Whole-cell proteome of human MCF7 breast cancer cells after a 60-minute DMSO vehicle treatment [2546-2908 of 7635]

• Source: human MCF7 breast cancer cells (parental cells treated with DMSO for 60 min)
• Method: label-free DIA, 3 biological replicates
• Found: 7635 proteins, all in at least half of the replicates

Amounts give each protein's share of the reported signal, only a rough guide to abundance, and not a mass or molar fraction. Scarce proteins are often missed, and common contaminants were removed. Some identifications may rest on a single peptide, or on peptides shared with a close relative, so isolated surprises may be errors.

gene,accession,protein,amount (ppm),found in
CDK7,P50613,Cyclin-dependent kinase 7,40,3/3
PHAX,Q9H814,Phosphorylated adapter RNA export protein,40,3/3
QTRT2,Q9H974,Queuine tRNA-ribosyltransferase accessory subunit 2,40,3/3
DPH1,Q9BZG8,2-(3-amino-3-carboxypropyl)histidine synthase subunit 1,40,3/3
TJP3,O95049,Tight junction protein ZO-3,40,3/3
PDLIM1,O00151,PDZ and LIM domain protein 1,40,3/3
CERS6,Q6ZMG9,Ceramide synthase 6,40,3/3
CALCOCO2,Q13137,Calcium-binding and coiled-coil domain-containing protein 2,40,3/3
CWF19L1,Q69YN2,CWF19-like protein 1,40,3/3
NOP56,O00567,Nucleolar protein 56,40,3/3
NDUFAF3,Q9BU61,NADH dehydrogenase [ubiquinone] 1 alpha subcomplex assembly factor 3,40,3/3
ABRAXAS2,Q15018,BRISC complex subunit Abraxas 2,40,3/3
MAPK13,O15264,Mitogen-activated protein kinase 13,40,3/3
THRA,P10827,Thyroid hormone receptor alpha,40,2/3
RIGI,O95786,Antiviral innate immune response receptor RIG-I,40,3/3
ELP2,Q6IA86,Elongator complex protein 2,40,3/3
CBX8,Q9HC52,Chromobox protein homolog 8,40,3/3
CHERP,Q8IWX8,Calcium homeostasis endoplasmic reticulum protein,40,3/3
TOM1L1,O75674,TOM1-like protein 1,40,3/3
RAB8A,P61006,Ras-related protein Rab-8A,40,3/3
FKBP9,O95302,Peptidyl-prolyl cis-trans isomerase FKBP9,40,3/3
PCID2,Q5JVF3,PCI domain-containing protein 2,39,3/3
BRAT1,Q6PJG6,Integrator complex assembly factor BRAT1,39,3/3
NCAPH,Q15003,Condensin complex subunit 2,39,3/3
AURKA,O14965,Aurora kinase A,39,3/3
ADAM10,O14672,Disintegrin and metalloproteinase domain-containing protein 10,39,3/3
SRRM1,Q8IYB3,Serine/arginine repetitive matrix protein 1,39,3/3
CTR9,Q6PD62,RNA polymerase-associated protein CTR9 homolog,39,3/3
LYPLAL1,Q5VWZ2,Lysophospholipase-like protein 1,39,3/3
QDPR,P09417,Dihydropteridine reductase,39,3/3
VANGL1,Q8TAA9,Vang-like protein 1,39,3/3
POP4,O95707,Ribonuclease P protein subunit p29,39,3/3
DDX24,Q9GZR7,ATP-dependent RNA helicase DDX24,39,3/3
NUDT16,Q96DE0,U8 snoRNA-decapping enzyme,39,3/3
DNAJB12,Q9NXW2,DnaJ homolog subfamily B member 12,39,3/3
THUMPD3,Q9BV44,tRNA (guanine(6)-N(2))-methyltransferase THUMP3,39,3/3
PPP1R13L,Q8WUF5,RelA-associated inhibitor,39,3/3
PFKFB2,O60825,"6-phosphofructo-2-kinase/fructose-2,6-bisphosphatase 2",39,3/3
NT5DC3,Q86UY8,5'-nucleotidase domain-containing protein 3,39,3/3
PDXP,Q96GD0,Chronophin,39,3/3
NOL6,Q9H6R4,Nucleolar protein 6,39,3/3
GLUL,P15104,Glutamine synthetase,39,3/3
CDC42BPB,Q9Y5S2,Serine/threonine-protein kinase MRCK beta,39,3/3
MRPL55,Q7Z7F7,Large ribosomal subunit protein mL55,39,3/3
VAMP8,Q9BV40,Vesicle-associated membrane protein 8,39,3/3
NDUFS4,O43181,"NADH dehydrogenase [ubiquinone] iron-sulfur protein 4, mitochondrial",39,3/3
MGMT,P16455,Methylated-DNA--protein-cysteine methyltransferase,39,3/3
PAPSS2,O95340,Bifunctional 3'-phosphoadenosine 5'-phosphosulfate synthase 2,39,3/3
CCDC25,Q86WR0,Coiled-coil domain-containing protein 25,39,3/3
PLOD1,Q02809,"Procollagen-lysine,2-oxoglutarate 5-dioxygenase 1",39,3/3
NELFE,P18615,Negative elongation factor E,39,3/3
ACOT8,O14734,Acyl-coenzyme A thioesterase 8,39,3/3
SMARCD2,Q92925,SWI/SNF-related matrix-associated actin-dependent regulator of chromatin subfamily D member 2,39,3/3
SMAP2,Q8WU79,Stromal membrane-associated protein 2,39,3/3
EMC6,Q9BV81,ER membrane protein complex subunit 6,39,3/3
POLD2,P49005,DNA polymerase delta subunit 2,39,3/3
NIPSNAP3A,Q9UFN0,Protein NipSnap homolog 3A,39,3/3
SNAP29,O95721,Synaptosomal-associated protein 29,39,3/3
DPP7,Q9UHL4,Dipeptidyl peptidase 2,39,3/3
WFS1,O76024,Wolframin,39,3/3
TMX4,Q9H1E5,Thioredoxin-related transmembrane protein 4,39,3/3
MAGT1,Q9H0U3,Dolichyl-diphosphooligosaccharide--protein glycosyltransferase subunit MAGT1,38,3/3
KIF2C,Q99661,Kinesin-like protein KIF2C,38,3/3
NAB2,Q15742,NGFI-A-binding protein 2,38,3/3
USP3,Q9Y6I4,Ubiquitin carboxyl-terminal hydrolase 3,38,3/3
B2M,P61769,Beta-2-microglobulin,38,3/3
PTDSS1,P48651,Phosphatidylserine synthase 1,38,3/3
CCDC137,Q6PK04,Coiled-coil domain-containing protein 137,38,3/3
CSNK1D,P48730,Casein kinase I isoform delta,38,3/3
GLTP,Q9NZD2,Glycolipid transfer protein,38,3/3
ERLIN1,O75477,Erlin-1,38,3/3
HSD17B8,Q92506,(3R)-3-hydroxyacyl-CoA dehydrogenase,38,3/3
AHCTF1,Q8WYP5,Protein ELYS,38,3/3
IRF2BP1,Q8IU81,Interferon regulatory factor 2-binding protein 1,38,3/3
ORC2,Q13416,Origin recognition complex subunit 2,38,3/3
VPS11,Q9H270,Vacuolar protein sorting-associated protein 11 homolog,38,3/3
C11orf68,Q9H3H3,UPF0696 protein C11orf68,38,3/3
HEBP2,Q9Y5Z4,Heme-binding protein 2,38,3/3
PHF5A,Q7RTV0,PHD finger-like domain-containing protein 5A,38,3/3
MCCC1,Q96RQ3,"Methylcrotonoyl-CoA carboxylase subunit alpha, mitochondrial",38,3/3
PACSIN2,Q9UNF0,Protein kinase C and casein kinase substrate in neurons protein 2,38,3/3
ZYX,Q15942,Zyxin,38,3/3
MLYCD,O95822,"Malonyl-CoA decarboxylase, mitochondrial",38,3/3
TBC1D15,Q8TC07,TBC1 domain family member 15,38,3/3
PDF,Q9HBH1,"Peptide deformylase, mitochondrial",38,3/3
TRUB1,Q8WWH5,Pseudouridylate synthase TRUB1,38,3/3
ASPSCR1,Q9BZE9,Tether containing UBX domain for GLUT4,38,3/3
GCLM,P48507,Glutamate--cysteine ligase regulatory subunit,38,3/3
KLC2,Q9H0B6,Kinesin light chain 2,38,3/3
GPAA1,O43292,GPI-anchor transamidase component GPAA1,38,3/3
CTU2,Q2VPK5,Cytoplasmic tRNA 2-thiolation protein 2,38,3/3
GOLT1B,Q9Y3E0,Vesicle transport protein GOT1B,38,3/3
ACY1,Q03154,Aminoacylase-1,38,3/3
COG4,Q9H9E3,Conserved oligomeric Golgi complex subunit 4,38,3/3
ANXA9,O76027,Annexin A9,38,3/3
PIGU,Q9H490,GPI-anchor transamidase component PIGU,38,3/3
YY1,P25490,Transcriptional repressor protein YY1,38,3/3
PAM16,Q9Y3D7,Mitochondrial import inner membrane translocase subunit TIM16,38,3/3
MRPL27,Q9P0M9,Large ribosomal subunit protein bL27m,38,3/3
PPP2CA,P67775,Serine/threonine-protein phosphatase 2A catalytic subunit alpha isoform,38,3/3
LSM14A,Q8ND56,Protein LSM14 homolog A,38,3/3
STX7,O15400,Syntaxin-7,37,3/3
HIP1R,O75146,Huntingtin-interacting protein 1-related protein,37,3/3
NPC1,O15118,NPC intracellular cholesterol transporter 1,37,3/3
NUFIP2,Q7Z417,FMR1-interacting protein NUFIP2,37,3/3
DCAF1,Q9Y4B6,DDB1- and CUL4-associated factor 1,37,3/3
ZNF207,O43670,BUB3-interacting and GLEBS motif-containing protein ZNF207,37,3/3
GGPS1,O95749,Geranylgeranyl pyrophosphate synthase,37,3/3
RAD23A,P54725,UV excision repair protein RAD23 homolog A,37,3/3
MRPL34,Q9BQ48,Large ribosomal subunit protein bL34m,37,3/3
SF3A2,Q15428,Splicing factor 3A subunit 2,37,3/3
BPTF,Q12830,Nucleosome-remodeling factor subunit BPTF,37,3/3
C8orf82,Q6P1X6,UPF0598 protein C8orf82,37,3/3
CUL4A,Q13619,Cullin-4A,37,3/3
MRM3,Q9HC36,"rRNA methyltransferase 3, mitochondrial",37,3/3
PI4KA,P42356,Phosphatidylinositol 4-kinase alpha,37,3/3
NUDT2,P50583,Bis(5'-nucleosyl)-tetraphosphatase [asymmetrical],37,3/3
SELENOT,P62341,Thioredoxin reductase-like selenoprotein T,37,3/3
MT-CO1,P00395,Cytochrome c oxidase subunit 1,37,3/3
CCDC33,Q8N5R6,Coiled-coil domain-containing protein 33,37,3/3
ARHGEF2,Q92974,Rho guanine nucleotide exchange factor 2,37,3/3
MAP7,Q14244,Ensconsin,37,3/3
TOR1A,O14656,Torsin-1A,37,3/3
OSBPL8,Q9BZF1,Oxysterol-binding protein-related protein 8,37,3/3
CYB561,P49447,Transmembrane ascorbate-dependent reductase CYB561,37,3/3
DCTD,P32321,Deoxycytidylate deaminase,37,3/3
GLCE,O94923,D-glucuronyl C5-epimerase,37,3/3
TNPO2,O14787,Transportin-2,37,3/3
CBR4,Q8N4T8,3-oxoacyl-[acyl-carrier-protein] reductase,37,3/3
MIPEP,Q99797,Mitochondrial intermediate peptidase,37,3/3
RNASEH2A,O75792,Ribonuclease H2 subunit A,37,3/3
WDR26,Q9H7D7,WD repeat-containing protein 26,37,3/3
CD151,P48509,CD151 antigen,37,3/3
INTS1,Q8N201,Integrator complex subunit 1,37,3/3
UBLCP1,Q8WVY7,Ubiquitin-like domain-containing CTD phosphatase 1,37,3/3
MRPS25,P82663,Small ribosomal subunit protein mS25,37,3/3
TUBGCP2,Q9BSJ2,Gamma-tubulin complex component 2,37,3/3
PLCB3,Q01970,"1-phosphatidylinositol 4,5-bisphosphate phosphodiesterase beta-3",37,3/3
MAP2K4,P45985,Dual specificity mitogen-activated protein kinase kinase 4,37,3/3
TBC1D10A,Q9BXI6,TBC1 domain family member 10A,37,3/3
RAB12,Q6IQ22,Ras-related protein Rab-12,36,3/3
NOC4L,Q9BVI4,Nucleolar complex protein 4 homolog,36,3/3
SAFB2,Q14151,Scaffold attachment factor B2,36,3/3
TCEAL4,Q96EI5,Transcription elongation factor A protein-like 4,36,3/3
RRP8,O43159,Ribosomal RNA-processing protein 8,36,3/3
SLC1A4,P43007,Neutral amino acid transporter A,36,3/3
CTU1,Q7Z7A3,Cytoplasmic tRNA 2-thiolation protein 1,36,3/3
VPS25,Q9BRG1,Vacuolar protein-sorting-associated protein 25,36,3/3
AGPAT3,Q9NRZ7,1-acyl-sn-glycerol-3-phosphate acyltransferase gamma,36,3/3
WASH3P/WASH2P,C4AMC7,Putative WAS protein family homolog 3,36,3/3
OPA1,O60313,"Dynamin-like GTPase OPA1, mitochondrial",36,3/3
STRIP1,Q5VSL9,Striatin-interacting protein 1,36,3/3
NUP50,Q9UKX7,Nuclear pore complex protein Nup50,36,3/3
SERF2,P84101,Small EDRK-rich factor 2,36,3/3
RETREG3,Q86VR2,Reticulophagy regulator 3,36,3/3
TRIR,Q9BQ61,Telomerase RNA component interacting RNase,36,3/3
ANKHD1,Q8IWZ3,Ankyrin repeat and KH domain-containing protein 1,36,3/3
CD2AP,Q9Y5K6,CD2-associated protein,36,3/3
EXOC6,Q8TAG9,Exocyst complex component 6,36,3/3
MRPL48,Q96GC5,Large ribosomal subunit protein mL48,36,3/3
ARMCX3,Q9UH62,Armadillo repeat-containing X-linked protein 3,36,3/3
PM20D2,Q8IYS1,Xaa-Arg dipeptidase,36,3/3
ZPR1,O75312,Zinc finger protein ZPR1,36,3/3
AAR2,Q9Y312,Protein AAR2 homolog,36,3/3
PIEZO1,Q92508,Piezo-type mechanosensitive ion channel component 1,36,3/3
APPBP2,Q92624,Amyloid protein-binding protein 2,36,3/3
NR2C2AP,Q86WQ0,Nuclear receptor 2C2-associated protein,36,3/3
CDK5RAP3,Q96JB5,CDK5 regulatory subunit-associated protein 3,36,3/3
BAG5,Q9UL15,BAG family molecular chaperone regulator 5,36,3/3
S100A10,P60903,Protein S100-A10,36,3/3
PIGS,Q96S52,GPI-anchor transamidase component PIGS,36,3/3
LRWD1,Q9UFC0,Leucine-rich repeat and WD repeat-containing protein 1,36,3/3
TNKS1BP1,Q9C0C2,182 kDa tankyrase-1-binding protein,36,3/3
ZFPL1,O95159,Zinc finger protein-like 1,36,3/3
ESRP2,Q9H6T0,Epithelial splicing regulatory protein 2,36,3/3
LRBA,P50851,Lipopolysaccharide-responsive and beige-like anchor protein,36,3/3
NECTIN2,Q92692,Nectin-2,36,3/3
NDUFA3,O95167,NADH dehydrogenase [ubiquinone] 1 alpha subcomplex subunit 3,35,3/3
HIKESHI,Q53FT3,Protein Hikeshi,35,3/3
EXOC7,Q9UPT5,Exocyst complex component 7,35,3/3
MRPL28,Q13084,Large ribosomal subunit protein bL28m,35,3/3
TRMT61A,Q96FX7,tRNA (adenine(58)-N(1))-methyltransferase catalytic subunit TRMT61A,35,3/3
RAB32,Q13637,Ras-related protein Rab-32,35,3/3
S100A4,P26447,Protein S100-A4,35,3/3
LTN1,O94822,E3 ubiquitin-protein ligase listerin,35,3/3
EPM2AIP1,Q7L775,EPM2A-interacting protein 1,35,3/3
SBNO1,A3KN83,Protein strawberry notch homolog 1,35,3/3
FLCN,Q8NFG4,Folliculin,35,3/3
DDHD1,Q8NEL9,Phospholipase DDHD1,35,3/3
OGFOD1,Q8N543,Prolyl 3-hydroxylase OGFOD1,35,3/3
GALNT6,Q8NCL4,Polypeptide N-acetylgalactosaminyltransferase 6,35,3/3
NDC1,Q9BTX1,Nucleoporin NDC1,35,3/3
NT5DC2,Q9H857,5'-nucleotidase domain-containing protein 2,35,3/3
HIGD1A,Q9Y241,"HIG1 domain family member 1A, mitochondrial",35,3/3
PDCD4,Q53EL6,Programmed cell death protein 4,35,3/3
GRHL2,Q6ISB3,Grainyhead-like protein 2 homolog,35,3/3
ELP3,Q9H9T3,Elongator complex protein 3,35,3/3
RPP40,O75818,Ribonuclease P protein subunit p40,35,3/3
FKBP15,Q5T1M5,FK506-binding protein 15,35,3/3
BUB1B,O60566,Mitotic checkpoint serine/threonine-protein kinase BUB1 beta,35,3/3
SYAP1,Q96A49,Synapse-associated protein 1,35,3/3
CNOT3,O75175,CCR4-NOT transcription complex subunit 3,35,3/3
ADPRM,Q3LIE5,Manganese-dependent ADP-ribose/CDP-alcohol diphosphatase,35,3/3
UBE2R2,Q712K3,Ubiquitin-conjugating enzyme E2 R2,35,3/3
FAM120C,Q9NX05,Constitutive coactivator of PPAR-gamma-like protein 2,35,3/3
PCYOX1L,Q8NBM8,Prenylcysteine oxidase 1-like,35,3/3
SGTA,O43765,Small glutamine-rich tetratricopeptide repeat-containing protein alpha,35,3/3
ASL,P04424,Argininosuccinate lyase,35,3/3
RABGGTB,P53611,Geranylgeranyl transferase type-2 subunit beta,35,3/3
ABR,Q12979,Active breakpoint cluster region-related protein,35,3/3
HINT2,Q9BX68,Adenosine 5'-monophosphoramidase HINT2,35,3/3
PI4K2A,Q9BTU6,Phosphatidylinositol 4-kinase type 2-alpha,35,3/3
BPHL,Q86WA6,Serine hydrolase BPHL,35,3/3
SNX24,Q9Y343,Sorting nexin-24,35,3/3
PCYT1A,P49585,Choline-phosphate cytidylyltransferase A,35,3/3
PLK1,P53350,Serine/threonine-protein kinase PLK1,35,3/3
HBS1L,Q9Y450,HBS1-like protein,35,3/3
HIF1AN,Q9NWT6,Hypoxia-inducible factor 1-alpha inhibitor,35,3/3
ARPP19,P56211,cAMP-regulated phosphoprotein 19,35,3/3
DDX51,Q8N8A6,ATP-dependent RNA helicase DDX51,34,3/3
RPAP3,Q9H6T3,RNA polymerase II-associated protein 3,34,3/3
TMEM131,Q92545,Transmembrane protein 131,34,3/3
TLE3,Q04726,Transducin-like enhancer protein 3,34,3/3
AGFG1,P52594,Arf-GAP domain and FG repeat-containing protein 1,34,3/3
NCBP3,Q53F19,Nuclear cap-binding protein subunit 3,34,3/3
TDRKH,Q9Y2W6,Tudor and KH domain-containing protein,34,3/3
INTS5,Q6P9B9,Integrator complex subunit 5,34,3/3
LTV1,Q96GA3,Protein LTV1 homolog,34,3/3
TIMM29,Q9BSF4,Mitochondrial import inner membrane translocase subunit Tim29,34,3/3
WASHC4,Q2M389,WASH complex subunit 4,34,3/3
PHKA2,P46019,"Phosphorylase b kinase regulatory subunit alpha, liver isoform",34,3/3
SLC25A20,O43772,Mitochondrial carnitine/acylcarnitine carrier protein,34,3/3
SEPHS2,Q99611,"Selenide, water dikinase 2",34,3/3
BCL2,P10415,Apoptosis regulator Bcl-2,34,3/3
CCDC97,Q96F63,Coiled-coil domain-containing protein 97,34,3/3
PELO,Q9BRX2,Protein pelota homolog,34,3/3
EIF1AX,P47813,"Eukaryotic translation initiation factor 1A, X-chromosomal",34,3/3
TBL3,Q12788,Transducin beta-like protein 3,34,3/3
LRCH1,Q9Y2L9,Leucine-rich repeat and calponin homology domain-containing protein 1,34,3/3
USP13,Q92995,Ubiquitin carboxyl-terminal hydrolase 13,34,3/3
TTI1,O43156,TELO2-interacting protein 1 homolog,34,3/3
TXLNG,Q9NUQ3,Gamma-taxilin,34,3/3
MYO6,Q9UM54,Unconventional myosin-VI,34,3/3
CWC15,Q9P013,Spliceosome-associated protein CWC15 homolog,34,3/3
SIN3A,Q96ST3,Paired amphipathic helix protein Sin3a,34,3/3
VIPAS39,Q9H9C1,Spermatogenesis-defective protein 39 homolog,34,3/3
SLC38A1,Q9H2H9,Sodium-coupled neutral amino acid symporter 1,34,3/3
SQLE,Q14534,Squalene monooxygenase,34,3/3
DLG1,Q12959,Disks large homolog 1,34,3/3
IMPA1,P29218,Inositol monophosphatase 1,34,3/3
EFHD1,Q9BUP0,EF-hand domain-containing protein D1,34,3/3
ZMYM2,Q9UBW7,Zinc finger MYM-type protein 2,34,3/3
DNAJC13,O75165,DnaJ homolog subfamily C member 13,34,3/3
BCS1L,Q9Y276,Mitochondrial chaperone BCS1,34,3/3
GORASP2,Q9H8Y8,Golgi reassembly-stacking protein 2,34,3/3
OCRL,Q01968,Inositol polyphosphate 5-phosphatase OCRL,34,3/3
CLDN7,O95471,Claudin-7,34,3/3
RFC1,P35251,Replication factor C subunit 1,34,3/3
RHOG,P84095,Rho-related GTP-binding protein RhoG,34,3/3
MEPCE,Q7L2J0,7SK snRNA methylphosphate capping enzyme,34,3/3
SMNDC1,O75940,Survival of motor neuron-related-splicing factor 30,33,3/3
GALNT3,Q14435,Polypeptide N-acetylgalactosaminyltransferase 3,33,3/3
UBA5,Q9GZZ9,Ubiquitin-like modifier-activating enzyme 5,33,3/3
IRF3,Q14653,Interferon regulatory factor 3,33,3/3
UTP4,Q969X6,U3 small nucleolar RNA-associated protein 4 homolog,33,3/3
SLC38A2,Q96QD8,Sodium-coupled neutral amino acid symporter 2,33,3/3
ATP2C2,O75185,Calcium-transporting ATPase type 2C member 2,33,3/3
TBC1D17,Q9HA65,TBC1 domain family member 17,33,3/3
UTP3,Q9NQZ2,Something about silencing protein 10,33,3/3
RPS19BP1,Q86WX3,Active regulator of SIRT1,33,3/3
CA8,P35219,Carbonic anhydrase-related protein,33,3/3
AMDHD2,Q9Y303,N-acetylglucosamine-6-phosphate deacetylase,33,3/3
ATP6V1D,Q9Y5K8,V-type proton ATPase subunit D,33,3/3
TRIM26,Q12899,Tripartite motif-containing protein 26,33,3/3
SPTBN2,O15020,"Spectrin beta chain, non-erythrocytic 2",33,3/3
INTS8,Q75QN2,Integrator complex subunit 8,33,3/3
RRP15,Q9Y3B9,RRP15-like protein,33,3/3
CRACR2A,Q9BSW2,EF-hand calcium-binding domain-containing protein 4B,33,3/3
GSTT1,P30711,Glutathione S-transferase theta-1,33,3/3
LRRC57,Q8N9N7,Leucine-rich repeat-containing protein 57,33,3/3
PUM2,Q8TB72,Pumilio homolog 2,33,3/3
AP2A2,O94973,AP-2 complex subunit alpha-2,33,3/3
NUDCD3,Q8IVD9,NudC domain-containing protein 3,33,3/3
PFN3,P60673,Profilin-3,33,3/3
DBR1,Q9UK59,Lariat debranching enzyme,33,3/3
SRPRA,P08240,Signal recognition particle receptor subunit alpha,33,3/3
NUP214,P35658,Nuclear pore complex protein Nup214,33,3/3
UBE3A,Q05086,Ubiquitin-protein ligase E3A,33,3/3
XAB2,Q9HCS7,Pre-mRNA-splicing factor SYF1,33,3/3
PSMD10,O75832,26S proteasome non-ATPase regulatory subunit 10,33,3/3
HEXIM1,O94992,Protein HEXIM1,33,3/3
SDC4,P31431,Syndecan-4,33,3/3
STAP2,Q9UGK3,Signal-transducing adaptor protein 2,33,3/3
GET1,O00258,Guided entry of tail-anchored proteins factor 1,33,3/3
USP47,Q96K76,Ubiquitin carboxyl-terminal hydrolase 47,33,3/3
GADD45GIP1,Q8TAE8,Large ribosomal subunit protein mL64,33,3/3
MARCHF5,Q9NX47,E3 ubiquitin-protein ligase MARCHF5,33,3/3
PDCD5,O14737,Programmed cell death protein 5,33,3/3
NHERF2,Q15599,Na(+)/H(+) exchange regulatory cofactor NHE-RF2,33,3/3
ALG3,Q92685,"Dol-P-Man:Man(5)GlcNAc(2)-PP-Dol alpha-1,3-mannosyltransferase",33,3/3
WDR11,Q9BZH6,WD repeat-containing protein 11,33,3/3
TXNRD2,Q9NNW7,"Thioredoxin reductase 2, mitochondrial",33,3/3
RB1,P06400,Retinoblastoma-associated protein,33,3/3
PYCR2,Q96C36,Pyrroline-5-carboxylate reductase 2,33,3/3
GUSB,P08236,Beta-glucuronidase,33,3/3
PWP2,Q15269,Periodic tryptophan protein 2 homolog,33,3/3
WASF2,Q9Y6W5,Actin-binding protein WASF2,33,3/3
ATP6V0C,P27449,V-type proton ATPase 16 kDa proteolipid subunit c,33,3/3
LRRFIP1,Q32MZ4,Leucine-rich repeat flightless-interacting protein 1,33,3/3
GAK,O14976,Cyclin-G-associated kinase,33,3/3
VPS26B,Q4G0F5,Vacuolar protein sorting-associated protein 26B,33,3/3
ATP5F1D,P30049,"ATP synthase F(1) complex subunit delta, mitochondrial",33,3/3
ISOC2,Q96AB3,Isochorismatase domain-containing protein 2,33,3/3
POLR2L,P62875,"DNA-directed RNA polymerases I, II, and III subunit RPABC5",33,3/3
GPN1,Q9HCN4,GPN-loop GTPase 1,33,3/3
ANKRD17,O75179,Ankyrin repeat domain-containing protein 17,33,3/3
PTPMT1,Q8WUK0,Phosphatidylglycerophosphatase and protein-tyrosine phosphatase 1,32,3/3
RRS1,Q15050,Ribosome biogenesis regulatory protein homolog,32,3/3
ALAD,P13716,Delta-aminolevulinic acid dehydratase,32,3/3
SPRYD7,Q5W111,SPRY domain-containing protein 7,32,3/3
CLCC1,Q96S66,Chloride channel CLIC-like protein 1,32,3/3
POLR3A,O14802,DNA-directed RNA polymerase III subunit RPC1,32,3/3
MLH1,P40692,DNA mismatch repair protein Mlh1,32,3/3
YLPM1,P49750,YLP motif-containing protein 1,32,3/3
SNX8,Q9Y5X2,Sorting nexin-8,32,3/3
TBL1XR1,Q9BZK7,F-box-like/WD repeat-containing protein TBL1XR1,32,3/3
DHRS7B,Q6IAN0,Dehydrogenase/reductase SDR family member 7B,32,3/3
TRIP12,Q14669,E3 ubiquitin-protein ligase TRIP12,32,3/3
TP53BP1,Q12888,TP53-binding protein 1,32,3/3
NDUFB6,O95139,NADH dehydrogenase [ubiquinone] 1 beta subcomplex subunit 6,32,3/3
CCS,O14618,Copper chaperone for superoxide dismutase,32,3/3
CLPP,Q16740,"ATP-dependent Clp protease proteolytic subunit, mitochondrial",32,3/3
NDUFA5,Q16718,NADH dehydrogenase [ubiquinone] 1 alpha subcomplex subunit 5,32,3/3
ASCC1,Q8N9N2,Activating signal cointegrator 1 complex subunit 1,32,3/3
INTS13,Q9NVM9,Integrator complex subunit 13,32,3/3
EPS15,P42566,Epidermal growth factor receptor substrate 15,32,3/3
ARMC1,Q9NVT9,Armadillo repeat-containing protein 1,32,3/3
CNOT10,Q9H9A5,CCR4-NOT transcription complex subunit 10,32,3/3
CDC42BPG,Q6DT37,Serine/threonine-protein kinase MRCK gamma,32,3/3
UBE2C,O00762,Ubiquitin-conjugating enzyme E2 C,32,3/3
TMOD3,Q9NYL9,Tropomodulin-3,32,3/3
AKT2,P31751,RAC-beta serine/threonine-protein kinase,32,3/3
NELFA,Q9H3P2,Negative elongation factor A,32,3/3
NDUFS6,O75380,"NADH dehydrogenase [ubiquinone] iron-sulfur protein 6, mitochondrial",32,3/3
PTK2,Q05397,Focal adhesion kinase 1,32,3/3
NADK2,Q4G0N4,"NAD kinase 2, mitochondrial",32,3/3
AHCYL2,Q96HN2,Adenosylhomocysteinase 3,32,3/3
IFI35,P80217,Interferon-induced 35 kDa protein,32,3/3
EIF2D,P41214,Eukaryotic translation initiation factor 2D,32,3/3
XPC,Q01831,DNA repair protein complementing XP-C cells,32,3/3
NFIC,P08651,Nuclear factor 1 C-type,32,3/3
LNPK,Q9C0E8,Endoplasmic reticulum junction formation protein lunapark,32,3/3
POLD3,Q15054,DNA polymerase delta subunit 3,32,3/3
CEP44,Q9C0F1,Centrosomal protein of 44 kDa,32,3/3
BTAF1,O14981,TATA-binding protein-associated factor 172,32,3/3
MCAT,Q8IVS2,"Malonyl-CoA-acyl carrier protein transacylase, mitochondrial",32,3/3
FSCN1,Q16658,Fascin,32,3/3
GUK1,Q16774,Guanylate kinase,32,3/3
ANAPC1,Q9H1A4,Anaphase-promoting complex subunit 1,32,3/3
LMCD1,Q9NZU5,LIM and cysteine-rich domains protein 1,32,3/3
YTHDC1,Q96MU7,YTH domain-containing protein 1,32,3/3
UROD,P06132,Uroporphyrinogen decarboxylase,32,3/3
POLR2G,P62487,DNA-directed RNA polymerase II subunit RPB7,32,3/3